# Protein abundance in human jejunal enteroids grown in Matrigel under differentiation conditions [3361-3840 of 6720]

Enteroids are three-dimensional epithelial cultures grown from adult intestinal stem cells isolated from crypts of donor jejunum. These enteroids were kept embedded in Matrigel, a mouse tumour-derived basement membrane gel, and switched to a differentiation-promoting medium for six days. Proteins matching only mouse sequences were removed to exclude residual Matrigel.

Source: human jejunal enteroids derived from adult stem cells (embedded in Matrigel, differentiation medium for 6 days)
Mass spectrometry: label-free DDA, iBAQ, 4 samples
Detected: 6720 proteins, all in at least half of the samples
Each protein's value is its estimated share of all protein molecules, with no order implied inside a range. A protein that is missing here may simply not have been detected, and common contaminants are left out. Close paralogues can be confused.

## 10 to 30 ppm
ABCB6
ABCF2
Abhd17c
ABLIM1
ABO
ACAD10
ACIN1
ACP6
ACY3
AGAP3
AGL
AHR
AKT1
ALDH5A1
ALG11
ALKBH5
AMT
ANKRD13A
ANKRD54
ANXA13
AP1M1
Ap3s1
Ap3s2
APPL2
ARAP1
ARFGEF3
Arih1
ARL6IP1
ARMC6
ARMCX3
ASCC1
ASCC2
ASH2L
ATG12
ATP6V0A2
ATPAF1
AUH
B3GALT6
B4GAT1
BAG4
BCCIP
BCL10
BCL2L2
Bet1
BET1L
BLMH
BNIP1
BORCS5
BPHL
BRCC3
BRD4
C12orf57
C1D
C1GALT1C1
C2orf72
C6orf120
CACFD1
Camk2g
CAMSAP3
CBLC
CCDC12
CCDC25
CCDC32
CCDC43
CD46
CD58
CD8A
Cdc73
CDK9
CEACAM6
CEMIP
CES1
CES3
CGN
CHCHD1
CHMP1A
CHRAC1
CHTF18
CIAO2A
CKB
CLPB
CLRN3
CMTM6
CNNM3
Cnot11
CNOT7
COG1
COG2
COG3
COG4
COG6
COMMD2
COX19
CPSF4
CRTC2
CRYZL1
CTDSP1
CUL1
CUL2
CUL4B
CUL5
CWC15
CYB561
CYP4F12
DAG1
DCAF11
DDA1
DENND4C
DFFB
DHPS
DHRSX
DHX16
DIS3
DNAJB2
DNAJB6
DNAJC13
DNAJC19
DNAJC3
DNASE2
DOHH
DOP1B
DPF2
DPH2
DPP9
DSG3
EEPD1
ELF1
ELMOD2
ELP1
ENAH
ENPP7
EPHX2
EPS15
EPS15L1
ERBB2
ETFDH
EXOC4
EXOC8
EXOSC9
EXTL2
FAM120B
FAM136A
FAM98A
FASTKD5
FBXO4
FITM2
FKBP11
FLYWCH2
FN3K
FNBP1L
Fntb
FRMD8
FTH1
FTO
FUNDC1
FUT8
GABPA
GALNT4
GALNT6
GALNT7
GAS6
GATC
GDE1
GDPGP1
GEMIN4
GEMIN5
GGA2
GLMN
GLT8D1
GLYR1
GMPR
GOLPH3
GPKOW
GPN1
GSTM2
GTF2B
GTF2E1
GTF2F1
HAAO
HEATR3
HMGN5
HS1BP3
HSPA14
HTATIP2
HTT
IDH3G
IDUA
IFT27
IGFBP3
IK
ISG20
ITGAV
ITPRID2
JUND
KIAA1217
KRR1
LACTB
LAGE3
LEMD3
LGALS8
LHPP
LIMS1
LIPT2
LLGL1
LMBR1
LRCH1
LRRC40
LSG1
LXN
LY75
MACROH2A2
MAP1LC3B/MAP1LC3B2/MAP1LC3A
MAPKAPK2
MARCHF5
MBD3
MCMBP
Mea1
MEAK7
MED1
MED28
METTL17
METTL3
MGAT2
MINDY1
MLXIPL
MMAA
MMP15
MOCS3
MRPL47
MRPL50
MRPS18C
MSRA
MSTO1
MTFR1L
MTRES1
MXRA7
MYH10
MYLK
MYO15B
MYO18A
MYO1A
MYO7B
NCK1
NCK2
NDOR1
NDUFA3
NDUFAF4
NECAP1
NEK6
NELFA
NFKB1
NFKB2
NGDN
NLN
NLRP2
NLRX1
NOC2L
NOL11
NOL7
NOSIP
NOXA1
NR2F6
NRBP1
Nrf1
NSUN5
NUDCD3
Numbl
NUP153
NUP214
NXT1
ONECUT3
OSBPL10
OSBPL2
OTULIN
PAF1
PANK4
PAPOLA
PAWR
PCBP2
PDIA5
PDLIM7
PDPR
PDRG1
PELO
PEX5
PHLDA2
PIGO
PIGQ
PIK3C2A
PLCG2
PLEK2
PLSCR3
PNN
PNO1
POGLUT1
POLA2
POU2F1/POU2F3/POU2F2
PPM1F
PPP1R12A
PPP1R12C
PPP4R2
PPP6R1
PPTC7
PRKCI
PROM1
PROM2
PRPF31
PRR15
PSEN1
PSMG3
PUM1
PUS7
PYURF
RAB13
RAB27A
Rab35
RAB3GAP1
RAB8B
RASA1
RBPJ
RDH10
RELCH
RFC2
RNF181
RPF1
RPF2
Rps6kb1
RRP1B
RUFY1
RWDD1
SAC3D1
SAFB2
SBF1
SCFD2
SCO2
SDHAF4
SEMA4B
SEMA4G
SERPINA6
SF3A2
SFXN2
SIN3A
SIRT3
SKIC3
SLC19A3
SLC1A1
SLC25A15
SLC25A20
SLC33A1
SLC35A2
SLC35F6
SLC39A4
SLC44A1
SLC44A4
SLC51B
SLC5A6
Smad2
SMAP1
Smarcb1
SMARCC2
SMARCD2
SMC3
SMC4
SNRNP27
SNRPB2
SNW1
SNX15
SNX27
SORL1
SOWAHD
SPAG9
SPC24
SPOUT1
SRRM1
SRSF4
STAG2
STAT6
STBD1
STK4
STRBP
STRN3
STRN4
STX5
STX8
STXBP3
SUMF1
SUN1
SYVN1
TAOK3
TAPBPL
TBC1D15
TBC1D8B
TCERG1
TCOF1
Tead1/Tead3
THUMPD3
TIMM17A
TIPRL
TK1
TMED3
TMED8
TMEM106B
TMEM177
TMEM201
TMEM30A
TMEM50A
TMEM63A
TMEM65
TMEM68
TMPRSS4
TNFAIP2
TNS4
TOP2A
TOR1AIP2
TP53I3
TP53RK
TPD52L1
TRABD
TRAPPC13
TRIM56
TRIP12
TRIP13
TRMT1L
TRNT1
TSEN15
TSPAN14
Tspan3
TSPAN6
TSR1
TTC9C
Tubb4a
TUBGCP2
TXLNA
UBFD1
UBTF
UBXN7
UGT1A1
UQCC3
URI1
UTP3
UTP4
VAV2
VPS18
VPS26C
VPS33B
VSIR
WARS2
WASHC4
WASL
WBP11
WDHD1
WDR12
WDR3
WDR43
WDR74
WTAP
XRCC4
YBX2
YME1L1
ZBTB7B
ZCCHC8
ZDHHC13
ZFR
ZFYVE19
ZMIZ2
ZNF185
ZNF598
ZNF787
ZNRF2

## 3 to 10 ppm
ACTR5
CHPT1
DLGAP4
IRF6
MACC1
MUC17
SLC20A2
THNSL1
UBE4B
Ubl5
VRK1